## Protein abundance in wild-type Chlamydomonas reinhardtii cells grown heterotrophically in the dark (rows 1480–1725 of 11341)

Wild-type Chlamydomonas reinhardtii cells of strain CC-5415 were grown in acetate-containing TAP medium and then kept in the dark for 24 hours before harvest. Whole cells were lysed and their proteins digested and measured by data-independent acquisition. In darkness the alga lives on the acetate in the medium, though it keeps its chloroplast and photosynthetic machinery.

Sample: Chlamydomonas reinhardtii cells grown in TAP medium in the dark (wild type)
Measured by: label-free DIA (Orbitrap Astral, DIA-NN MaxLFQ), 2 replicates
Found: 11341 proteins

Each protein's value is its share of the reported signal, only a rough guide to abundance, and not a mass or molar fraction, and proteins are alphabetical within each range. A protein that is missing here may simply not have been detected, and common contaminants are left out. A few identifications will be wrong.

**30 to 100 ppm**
{"Gene name": "CHLRE_01g002400v5", "Protein": "Fungal lipase-type domain-containing protein"}
{"Gene name": "CHLRE_01g004350v5", "Protein": "BRO1 domain-containing protein"}
{"Gene name": "CHLRE_01g005950v5", "Protein": "FAD-binding FR-type domain-containing protein"}
{"Gene name": "CHLRE_01g009550v5", "Protein": "N-acetyltransferase domain-containing protein"}
{"Gene name": "CHLRE_01g013350v5", "Protein": "Uncharacterized protein"}
{"Gene name": "CHLRE_01g016528v5", "Protein": "Probable bifunctional methylthioribulose-1-phosphate dehydratase/enolase-phosphatase E1"}
{"Gene name": "CHLRE_01g016850v5", "Protein": "Small EDRK-rich factor-like N-terminal domain-containing protein"}
{"Gene name": "CHLRE_01g021500v5", "Protein": "Choline transporter-like protein"}
{"Gene name": "CHLRE_01g024350v5", "Protein": "Transmembrane 9 superfamily member"}
{"Gene name": "CHLRE_01g025400v5", "Protein": "Uncharacterized protein"}
{"Gene name": "CHLRE_01g025500v5", "Protein": "Uncharacterized protein"}
{"Gene name": "CHLRE_01g032600v5", "Protein": "Uncharacterized protein"}
{"Gene name": "CHLRE_01g038850v5", "Protein": "Uncharacterized protein"}
{"Gene name": "CHLRE_01g042550v5", "Protein": "ER membrane protein complex subunit 1"}
{"Gene name": "CHLRE_01g044400v5", "Protein": "Uncharacterized protein"}
{"Gene name": "CHLRE_01g047700v5", "Protein": "peptidylprolyl isomerase"}
{"Gene name": "CHLRE_01g049000v5", "Protein": "4a-hydroxytetrahydrobiopterin dehydratase"}
{"Gene name": "CHLRE_01g053600v5", "Protein": "Ribosomal protein L27"}
{"Gene name": "CHLRE_01g054150v5", "Protein": "Thioredoxin reductase"}
{"Gene name": "CHLRE_01g054800v5", "Protein": "Paladin"}
{"Gene name": "CHLRE_01g058886v5", "Protein": "Uncharacterized protein"}
{"Gene name": "CHLRE_01g070567v5", "Protein": "DNA-directed RNA polymerase I subunit rpa49"}
{"Gene name": "CHLRE_02g073200v5", "Protein": "Threonine dehydratase"}
{"Gene name": "CHLRE_02g073650v5", "Protein": "Pre-mRNA-processing factor 19"}
{"Gene name": "CHLRE_02g082300v5", "Protein": "Ribosomal RNA-processing protein 14/surfeit locus protein 6 C-terminal domain-containing protein"}
{"Gene name": "CHLRE_02g086100v5", "Protein": "Uncharacterized protein"}
{"Gene name": "CHLRE_02g094100v5", "Protein": "Thioredoxin domain-containing protein"}
{"Gene name": "CHLRE_02g095400v5", "Protein": "Brix domain-containing protein"}
{"Gene name": "CHLRE_02g101850v5", "Protein": "Uncharacterized protein"}
{"Gene name": "CHLRE_02g111800v5", "Protein": "Uncharacterized protein"}
{"Gene name": "CHLRE_02g112150v5", "Protein": "Phospholipase B-like"}
{"Gene name": "CHLRE_02g115950v5", "Protein": "GH16 domain-containing protein"}
{"Gene name": "CHLRE_02g118900v5", "Protein": "Metal-dependent protein hydrolase"}
{"Gene name": "CHLRE_02g119900v5", "Protein": "Peptidase C1A papain C-terminal domain-containing protein"}
{"Gene name": "CHLRE_02g120301v5", "Protein": "Selenoprotein H"}
{"Gene name": "CHLRE_02g142246v5", "Protein": "Uncharacterized protein"}
{"Gene name": "CHLRE_02g142266v5", "Protein": "CYP97A5"}
{"Gene name": "CHLRE_02g142352v5", "Protein": "Aminoacyl-transfer RNA synthetases class-II family profile domain-containing protein"}
{"Gene name": "CHLRE_02g142650v5", "Protein": "Pherophorin domain-containing protein"}
{"Gene name": "CHLRE_02g146250v5", "Protein": "cysteine desulfurase"}
{"Gene name": "CHLRE_03g144847v5", "Protein": "Pyruvate kinase"}
{"Gene name": "CHLRE_03g148950v5", "Protein": "S1 motif domain-containing protein"}
{"Gene name": "CHLRE_03g151500v5", "Protein": "D-serine dehydratase-like domain-containing protein"}
{"Gene name": "CHLRE_03g156200v5", "Protein": "C-type lectin domain-containing protein"}
{"Gene name": "CHLRE_03g162550v5", "Protein": "Nucleoside phosphorylase domain-containing protein"}
{"Gene name": "CHLRE_03g164350v5", "Protein": "palmitoyl-protein hydrolase"}
{"Gene name": "CHLRE_03g164700v5", "Protein": "Uncharacterized protein"}
{"Gene name": "CHLRE_03g164950v5", "Protein": "RRM domain-containing protein"}
{"Gene name": "CHLRE_03g165000v5", "Protein": "Translation factor GUF1 homolog, chloroplastic"}
{"Gene name": "CHLRE_03g169850v5", "Protein": "cysteine--tRNA ligase"}
{"Gene name": "CHLRE_03g170400v5", "Protein": "Myb-like domain-containing protein"}
{"Gene name": "CHLRE_03g170800v5", "Protein": "CR027 protein"}
{"Gene name": "CHLRE_03g179860v5", "Protein": "SAM-dependent MTase RsmB/NOP-type domain-containing protein"}
{"Gene name": "CHLRE_03g180800v5", "Protein": "Histone deacetylase interacting domain-containing protein"}
{"Gene name": "CHLRE_03g182950v5", "Protein": "RNA helicase"}
{"Gene name": "CHLRE_03g183350v5", "Protein": "SNF2 super family"}
{"Gene name": "CHLRE_03g184400v5", "Protein": "Nudix hydrolase domain-containing protein"}
{"Gene name": "CHLRE_03g192850v5", "Protein": "RNA cytidine acetyltransferase"}
{"Gene name": "CHLRE_03g193700v5", "Protein": "AB hydrolase-1 domain-containing protein"}
{"Gene name": "CHLRE_03g194250v5", "Protein": "Ubiquitin carboxyl-terminal hydrolase"}
{"Gene name": "CHLRE_03g199759v5", "Protein": "Uncharacterized protein"}
{"Gene name": "CHLRE_03g205600v5", "Protein": "Uncharacterized protein"}
{"Gene name": "CHLRE_04g214250v5", "Protein": "Argonaute-like protein"}
{"Gene name": "CHLRE_04g217934v5", "Protein": "Uncharacterized protein"}
{"Gene name": "CHLRE_04g225900v5", "Protein": "Uncharacterized protein"}
{"Gene name": "CHLRE_04g231124v5", "Protein": "Uncharacterized protein"}
{"Gene name": "CHLRE_05g232150v5", "Protein": "Glutamate dehydrogenase"}
{"Gene name": "CHLRE_05g234636v5", "Protein": "Radical SAM core domain-containing protein"}
{"Gene name": "CHLRE_05g238322v5", "Protein": "tryptophan--tRNA ligase"}
{"Gene name": "CHLRE_05g241450v5", "Protein": "SRP54-type proteins GTP-binding domain-containing protein"}
{"Gene name": "CHLRE_05g241655v5", "Protein": "PDZ domain-containing protein"}
{"Gene name": "CHLRE_05g244950v5", "Protein": "Uncharacterized protein"}
{"Gene name": "CHLRE_06g249750v5", "Protein": "Uncharacterized protein"}
{"Gene name": "CHLRE_06g250500v5", "Protein": "ATP-dependent (S)-NAD(P)H-hydrate dehydratase"}
{"Gene name": "CHLRE_06g250800v5", "Protein": "WW domain-containing protein"}
{"Gene name": "CHLRE_06g252850v5", "Protein": "Uncharacterized protein"}
{"Gene name": "CHLRE_06g255100v5", "Protein": "Uncharacterized protein"}
{"Gene name": "CHLRE_06g261650v5", "Protein": "Prefoldin subunit 3"}
{"Gene name": "CHLRE_06g262100v5", "Protein": "glutathione-disulfide reductase"}
{"Gene name": "CHLRE_06g267500v5", "Protein": "Proteasome subunit beta type-3"}
{"Gene name": "CHLRE_06g267700v5", "Protein": "Peptidase S49 domain-containing protein"}
{"Gene name": "CHLRE_06g268750v5", "Protein": "Malic enzyme"}
{"Gene name": "CHLRE_06g273413v5", "Protein": "SAM-dependent MTase RsmB/NOP-type domain-containing protein"}
{"Gene name": "CHLRE_06g275650v5", "Protein": "Uncharacterized protein"}
{"Gene name": "CHLRE_06g278169v5", "Protein": "Uncharacterized protein"}
{"Gene name": "CHLRE_06g278800v5", "Protein": "Uncharacterized protein"}
{"Gene name": "CHLRE_06g281150v5", "Protein": "Uncharacterized protein"}
{"Gene name": "CHLRE_06g294450v5", "Protein": "NADP-dependent oxidoreductase domain-containing protein"}
{"Gene name": "CHLRE_06g295700v5", "Protein": "DNA replication licensing factor MCM3"}
{"Gene name": "CHLRE_06g296250v5", "Protein": "Lysine--tRNA ligase"}
{"Gene name": "CHLRE_06g303700v5", "Protein": "Uncharacterized protein"}
{"Gene name": "CHLRE_06g304300v5", "Protein": "Proteasome endopeptidase complex"}
{"Gene name": "CHLRE_06g307200v5", "Protein": "Negatively light-regulated protein"}
{"Gene name": "CHLRE_06g307600v5", "Protein": "Nucleosome assembly protein"}
{"Gene name": "CHLRE_06g308900v5", "Protein": "Bacterial surface antigen (D15) domain-containing protein"}
{"Gene name": "CHLRE_07g323600v5", "Protein": "DUF3119 family protein"}
{"Gene name": "CHLRE_07g324600v5", "Protein": "AP complex subunit sigma"}
{"Gene name": "CHLRE_07g325713v5", "Protein": "G-patch domain-containing protein"}
{"Gene name": "CHLRE_07g325743v5", "Protein": "Glutaredoxin"}
{"Gene name": "CHLRE_07g330100v5", "Protein": "dolichyl-diphosphooligosaccharide--protein glycotransferase"}
{"Gene name": "CHLRE_07g336450v5", "Protein": "Uncharacterized protein"}
{"Gene name": "CHLRE_07g340900v5", "Protein": "Cytokinin riboside 5'-monophosphate phosphoribohydrolase"}
{"Gene name": "CHLRE_07g341850v5", "Protein": "Translation initiation factor IF-2, chloroplastic"}
{"Gene name": "CHLRE_08g365632v5", "Protein": "PPM-type phosphatase domain-containing protein"}
{"Gene name": "CHLRE_08g368300v5", "Protein": "Uncharacterized protein"}
{"Gene name": "CHLRE_08g368950v5", "Protein": "3-dehydroquinate synthase, chloroplastic"}
{"Gene name": "CHLRE_08g372800v5", "Protein": "Splicing factor 3B subunit 3"}
{"Gene name": "CHLRE_08g375200v5", "Protein": "EF-hand domain-containing protein"}
{"Gene name": "CHLRE_08g384900v5", "Protein": "Protein kinase domain-containing protein"}
{"Gene name": "CHLRE_09g388850v5", "Protein": "Calcium-transporting ATPase"}
{"Gene name": "CHLRE_09g391450v5", "Protein": "Uncharacterized protein"}
{"Gene name": "CHLRE_09g392430v5", "Protein": "Uncharacterized protein"}
{"Gene name": "CHLRE_09g393650v5", "Protein": "Protein kinase domain-containing protein"}
{"Gene name": "CHLRE_09g394065v5", "Protein": "SAP domain-containing protein"}
{"Gene name": "CHLRE_09g399141v5", "Protein": "Major facilitator superfamily (MFS) profile domain-containing protein"}
{"Gene name": "CHLRE_09g400627v5", "Protein": "Coenzyme Q-binding protein COQ10 START domain-containing protein"}
{"Gene name": "CHLRE_09g401600v5", "Protein": "DNA/RNA-binding protein Alba-like domain-containing protein"}
{"Gene name": "CHLRE_09g402450v5", "Protein": "26S proteasome regulatory subunit 6B homolog"}
{"Gene name": "CHLRE_09g405400v5", "Protein": "Uncharacterized protein"}
{"Gene name": "CHLRE_09g405800v5", "Protein": "CBS domain-containing protein"}
{"Gene name": "CHLRE_09g414050v5", "Protein": "RuvB-like helicase"}
{"Gene name": "CHLRE_10g421200v5", "Protein": "Uncharacterized protein"}
{"Gene name": "CHLRE_10g421300v5", "Protein": "Uncharacterized protein"}
{"Gene name": "CHLRE_10g424400v5", "Protein": "Proteasome subunit beta"}
{"Gene name": "CHLRE_10g424900v5", "Protein": "Fe2OG dioxygenase domain-containing protein"}
{"Gene name": "CHLRE_10g425950v5", "Protein": "YbaK/aminoacyl-tRNA synthetase-associated domain-containing protein"}
{"Gene name": "CHLRE_10g433400v5", "Protein": "Mitochondrial pyruvate carrier"}
{"Gene name": "CHLRE_10g435300v5", "Protein": "Probable M18 family aminopeptidase 2"}
{"Gene name": "CHLRE_10g436500v5", "Protein": "Survival protein SurE-like phosphatase/nucleotidase domain-containing protein"}
{"Gene name": "CHLRE_10g437950v5", "Protein": "alpha-mannosidase"}
{"Gene name": "CHLRE_10g444800v5", "Protein": "Uncharacterized protein"}
{"Gene name": "CHLRE_10g445050v5", "Protein": "RCK C-terminal domain-containing protein"}
{"Gene name": "CHLRE_10g446000v5", "Protein": "C2 NT-type domain-containing protein"}
{"Gene name": "CHLRE_10g458500v5", "Protein": "aspartate kinase"}
{"Gene name": "CHLRE_10g458550v5", "Protein": "CR084 protein"}
{"Gene name": "CHLRE_10g462950v5", "Protein": "Uncharacterized protein"}
{"Gene name": "CHLRE_10g463370v5", "Protein": "Uncharacterized protein"}
{"Gene name": "CHLRE_10g464050v5", "Protein": "Uncharacterized protein"}
{"Gene name": "CHLRE_10g466650v5", "Protein": "EF-hand domain-containing protein"}
{"Gene name": "CHLRE_11g467753v5", "Protein": "Heme oxygenase"}
{"Gene name": "CHLRE_11g467755v5", "Protein": "NAD(P)-binding domain-containing protein"}
{"Gene name": "CHLRE_11g475050v5", "Protein": "Uncharacterized protein"}
{"Gene name": "CHLRE_11g476650v5", "Protein": "pullulanase"}
{"Gene name": "CHLRE_11g481000v5", "Protein": "Protein kinase domain-containing protein"}
{"Gene name": "CHLRE_12g483650v5", "Protein": "Protein kinase domain-containing protein"}
{"Gene name": "CHLRE_12g490650v5", "Protein": "Uncharacterized protein"}
{"Gene name": "CHLRE_12g492350v5", "Protein": "Uncharacterized protein"}
{"Gene name": "CHLRE_12g494800v5", "Protein": "Uncharacterized protein"}
{"Gene name": "CHLRE_12g495650v5", "Protein": "Guanine nucleotide-binding protein subunit beta-like protein"}
{"Gene name": "CHLRE_12g496700v5", "Protein": "Uncharacterized protein"}
{"Gene name": "CHLRE_12g501050v5", "Protein": "Aldehyde dehydrogenase domain-containing protein"}
{"Gene name": "CHLRE_12g504300v5", "Protein": "Uncharacterized protein"}
{"Gene name": "CHLRE_12g517100v5", "Protein": "Chalcone-flavonone isomerase family protein"}
{"Gene name": "CHLRE_12g522350v5", "Protein": "Tryptophan--tRNA ligase, cytoplasmic"}
{"Gene name": "CHLRE_12g522450v5", "Protein": "Uncharacterized protein"}
{"Gene name": "CHLRE_12g524400v5", "Protein": "HP domain-containing protein"}
{"Gene name": "CHLRE_12g531700v5", "Protein": "AMP deaminase"}
{"Gene name": "CHLRE_12g535900v5", "Protein": "Uncharacterized protein"}
{"Gene name": "CHLRE_12g538700v5", "Protein": "Letm1 RBD domain-containing protein"}
{"Gene name": "CHLRE_12g539100v5", "Protein": "RNA helicase"}
{"Gene name": "CHLRE_12g541800v5", "Protein": "Prolyl endopeptidase"}
{"Gene name": "CHLRE_12g551050v5", "Protein": "Nucleoplasmin-like domain-containing protein"}
{"Gene name": "CHLRE_12g554350v5", "Protein": "Uncharacterized protein"}
{"Gene name": "CHLRE_12g558450v5", "Protein": "spermidine synthase"}
{"Gene name": "CHLRE_12g558650v5", "Protein": "Translation initiation factor eIF2B subunit delta"}
{"Gene name": "CHLRE_12g559800v5", "Protein": "Glutathione S-transferase 3, mitochondrial"}
{"Gene name": "CHLRE_13g566450v5", "Protein": "Protein kinase domain-containing protein"}
{"Gene name": "CHLRE_13g566700v5", "Protein": "RRM domain-containing protein"}
{"Gene name": "CHLRE_13g568400v5", "Protein": "AAA+ ATPase domain-containing protein"}
{"Gene name": "CHLRE_13g570900v5", "Protein": "peptide-methionine (S)-S-oxide reductase"}
{"Gene name": "CHLRE_13g571450v5", "Protein": "Cytochrome b5 heme-binding domain-containing protein"}
{"Gene name": "CHLRE_13g576400v5", "Protein": "Uncharacterized protein"}
{"Gene name": "CHLRE_13g577850v5", "Protein": "Uncharacterized protein"}
{"Gene name": "CHLRE_13g578150v5", "Protein": "4-hydroxy-4-methyl-2-oxoglutarate aldolase"}
{"Gene name": "CHLRE_13g578650v5", "Protein": "NAD(P)-binding domain-containing protein"}
{"Gene name": "CHLRE_13g578750v5", "Protein": "dihydropyrimidine dehydrogenase (NADP(+))"}
{"Gene name": "CHLRE_13g579950v5", "Protein": "ER membrane protein complex subunit 2"}
{"Gene name": "CHLRE_13g581450v5", "Protein": "26S proteasome regulatory subunit RPN7"}
{"Gene name": "CHLRE_13g584950v5", "Protein": "Uncharacterized protein"}
{"Gene name": "CHLRE_13g592050v5", "Protein": "allantoinase"}
{"Gene name": "CHLRE_13g603850v5", "Protein": "Uncharacterized protein"}
{"Gene name": "CHLRE_13g607000v5", "Protein": "Peptidase M20 dimerisation domain-containing protein"}
{"Gene name": "CHLRE_14g610501v5", "Protein": "Uncharacterized protein"}
{"Gene name": "CHLRE_14g611300v5", "Protein": "Channelopsin 1"}
{"Gene name": "CHLRE_14g615050v5", "Protein": "Ubiquitin-like domain-containing protein"}
{"Gene name": "CHLRE_14g616600v5", "Protein": "G domain-containing protein"}
{"Gene name": "CHLRE_14g625750v5", "Protein": "Uncharacterized protein"}
{"Gene name": "CHLRE_14g626750v5", "Protein": "Uncharacterized protein"}
{"Gene name": "CHLRE_14g627850v5", "Protein": "4-hydroxy-tetrahydrodipicolinate reductase"}
{"Gene name": "CHLRE_14g628100v5", "Protein": "RRM domain-containing protein"}
{"Gene name": "CHLRE_14g629550v5", "Protein": "THUMP domain-containing protein"}
{"Gene name": "CHLRE_14g629700v5", "Protein": "Malic enzyme"}
{"Gene name": "CHLRE_14g630400v5", "Protein": "NADP-dependent oxidoreductase domain-containing protein"}
{"Gene name": "CHLRE_15g641000v5", "Protein": "RanBD1 domain-containing protein"}
{"Gene name": "CHLRE_15g643600v5", "Protein": "Iron-sulfur cluster assembly protein"}
{"Gene name": "CHLRE_16g649350v5", "Protein": "Uncharacterized protein"}
{"Gene name": "CHLRE_16g659150v5", "Protein": "RRM domain-containing protein"}
{"Gene name": "CHLRE_16g661350v5", "Protein": "Rubisco LSMT substrate-binding domain-containing protein"}
{"Gene name": "CHLRE_16g664850v5", "Protein": "Protein kinase domain-containing protein"}
{"Gene name": "CHLRE_16g674800v5", "Protein": "Plastid lipid-associated protein/fibrillin conserved domain-containing protein"}
{"Gene name": "CHLRE_16g679600v5", "Protein": "U2A'/phosphoprotein 32 family A C-terminal domain-containing protein"}
{"Gene name": "CHLRE_16g679800v5", "Protein": "Dienelactone hydrolase domain-containing protein"}
{"Gene name": "CHLRE_16g682900v5", "Protein": "ATP-dependent Clp protease proteolytic subunit"}
{"Gene name": "CHLRE_16g688550v5", "Protein": "Uncharacterized protein"}
{"Gene name": "CHLRE_16g692200v5", "Protein": "Apple domain-containing protein"}
{"Gene name": "CHLRE_16g694402v5", "Protein": "WD repeat-containing protein 54 beta-propeller domain-containing protein"}
{"Gene name": "CHLRE_17g697300v5", "Protein": "Peptidase C1A papain C-terminal domain-containing protein"}
{"Gene name": "CHLRE_17g697650v5", "Protein": "Prolyl endopeptidase"}
{"Gene name": "CHLRE_17g711650v5", "Protein": "CS domain-containing protein"}
{"Gene name": "CHLRE_17g712300v5", "Protein": "Uncharacterized protein"}
{"Gene name": "CHLRE_17g715750v5", "Protein": "Uncharacterized protein"}
{"Gene name": "CHLRE_17g721700v5", "Protein": "Uncharacterized protein"}
{"Gene name": "CHLRE_17g722650v5", "Protein": "Uncharacterized protein"}
{"Gene name": "CHLRE_17g723250v5", "Protein": "Uncharacterized protein"}
{"Gene name": "CHLRE_17g725400v5", "Protein": "Uncharacterized protein"}
{"Gene name": "CHLRE_17g726050v5", "Protein": "Ubiquitin carboxyl-terminal hydrolase"}
{"Gene name": "CHLRE_17g728100v5", "Protein": "Peptidase M20 dimerisation domain-containing protein"}
{"Gene name": "CHLRE_17g734400v5", "Protein": "Cullin family profile domain-containing protein"}
{"Gene name": "CHLRE_17g734516v5", "Protein": "Uncharacterized protein"}
{"Gene name": "CHLRE_17g736650v5", "Protein": "Aminopeptidase N"}
{"Gene name": "CHLRE_17g744147v5", "Protein": "Uncharacterized protein"}
{"Gene name": "CHLRE_18g748397v5", "Protein": "Uncharacterized protein"}
{"Gene name": "CHLRE_19g751197v5", "Protein": "Uncharacterized protein"}
{"Gene name": "CHLRE_19g751247v5", "Protein": "ADP-ribosylation factor-like protein 2-binding protein"}
{"Gene name": "CHLRE_50g761397v5", "Protein": "Pre-PUA domain-containing protein"}
{"Gene name": "Cre01.g800046_4532.1.p", "Protein": ""}
{"Gene name": "Cre03.g188800_4532.1.p", "Protein": ""}
{"Gene name": "Cre03.g800288_4532.1.p", "Protein": ""}
{"Gene name": "Cre06.g251300_4532.1.p", "Protein": ""}
{"Gene name": "Cre06.g251600_4532.1.p", "Protein": ""}
{"Gene name": "Cre06.g800599_4532.1.p", "Protein": ""}
{"Gene name": "Cre07.g325741_4532.1.p", "Protein": ""}
{"Gene name": "Cre08.g800885_4532.1.p", "Protein": ""}
{"Gene name": "Cre10.g430150_4532.1.p", "Protein": ""}
{"Gene name": "Cre10.g446100_4532.1.p", "Protein": ""}
{"Gene name": "Cre13.g572700_4532.1.p", "Protein": ""}
{"Gene name": "Cre13.g590500_4532.1.p", "Protein": ""}
{"Gene name": "Cre14.g801607_4532.1.p", "Protein": ""}
{"Gene name": "Cre16.g801920_4532.1.p", "Protein": ""}
{"Gene name": "Cre17.g702500_4532.1.p", "Protein": ""}
{"Gene name": "Cre17.g802019_4532.1.p", "Protein": ""}
{"Gene name": "CreCp.g802306_4532.1.p", "Protein": ""}
{"Gene name": "CreCp.g802311_4532.1.p", "Protein": ""}
{"Gene name": "CreMt.g802341_4532.1.p", "Protein": ""}
{"Gene name": "PRMT1", "Protein": "Protein arginine N-methyltransferase 1"}
{"Gene name": "STT7", "Protein": "Serine/threonine-protein kinase stt7, chloroplastic"}